Equus caballus TUFM (Elongation factor Tu) [F7E244]

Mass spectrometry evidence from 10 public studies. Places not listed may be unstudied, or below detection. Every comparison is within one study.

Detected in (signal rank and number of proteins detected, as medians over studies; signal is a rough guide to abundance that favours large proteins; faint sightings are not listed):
right ventricle [no. 84 of 4600 (1 study)]
left atrium [no. 120 of 3100 (3 studies, 76 to 200)]
left ventricle [no. 180 of 3600 (2 studies, 100 to 250)]
right atrium [no. 190 of 3900 (2 studies, 90 to 300)]
sperm [no. 140 of 200 (1 study)]
common digital extensor tendon [no. 680 of 3800 (1 study)]
deep digital flexor tendon [no. 720 of 3900 (1 study)]
superficial digital flexor tendon [no. 800 of 4600 (1 study)]
dental pulp [no. 360 of 880 (1 study)]
yolk sac fluid [no. 320 of 660 (1 study)]
myofibroblasts [no. 810 of 3200 (1 study)]
endometrium [no. 860 of 2000 (1 study)]
articular cartilage [no. 2000 of 3000 (1 study)]